# Arabidopsis thaliana At5g57330 – glucose-6-phosphate 1-epimerase

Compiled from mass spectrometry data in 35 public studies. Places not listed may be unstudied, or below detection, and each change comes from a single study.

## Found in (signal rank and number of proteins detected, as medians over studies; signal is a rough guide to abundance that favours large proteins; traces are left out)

leaf epidermis; no. 660 of 3700 (1 study)
cell suspension culture; no. 950 of 4800 (1 study)
leaf epidermis (Arabidopsis thaliana with Fusarium graminearum); no. 820 of 3600 (1 study)
whole plant; no. 1600 of 4500 (4 studies, 1200 to 2200)
cultured cells; no. 1500 of 3500 (3 studies, 1400 to 1600)
seedling; no. 2100 of 4900 (10 studies, middle half 1700 to 2300)
leaf; no. 1600 of 2800 (5 studies, 1100 to 2200)
root; no. 2700 of 6600 (5 studies, 1200 to 3700)
rosette; no. 2600 of 3800 (3 studies, 870 to 3600)
shoot; no. 3600 of 6000 (3 studies, 2300 to 3700)

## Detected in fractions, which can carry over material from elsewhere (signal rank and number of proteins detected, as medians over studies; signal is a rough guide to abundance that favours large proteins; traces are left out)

leaf, apoplastic fluid; no. 120 of 1300 (1 study)
hypocotyl, cytosol; no. 440 of 2900 (1 study)
leaf apoplast, apoplastic fluid (Arabidopsis thaliana with Albugo candida); no. 380 of 2000 (1 study)
leaf apoplast, apoplastic fluid; no. 420 of 1800 (1 study)
leaf apoplast, apoplastic fluid (Arabidopsis thaliana with Albugo laibachii); no. 490 of 2000 (1 study)

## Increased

apoplastic cell wall-associated proteins extracted with CaCl2 from rosettes of Arabidopsis thaliana accession Col-0; cold acclimation vs non-acclimated: 2.1× (n=4)
seedlings of Arabidopsis thaliana Col-0; 150 mM NaCl for 2 days vs untreated, in Col-0: 2.3× (n=3)
Arabidopsis thaliana Col-0 plants; nitrogen starvation vs control with nitrogen: 1.8× (n=4)

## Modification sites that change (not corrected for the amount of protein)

K252 ubiquitination (K-ε-GG) (AT5G57330): 10-day-old Arabidopsis thaliana seedlings; dexamethasone (10 µM, 6 h, VND7 induction) vs mock, in VND7-VP16-GR line: 1.7× lower (n=4)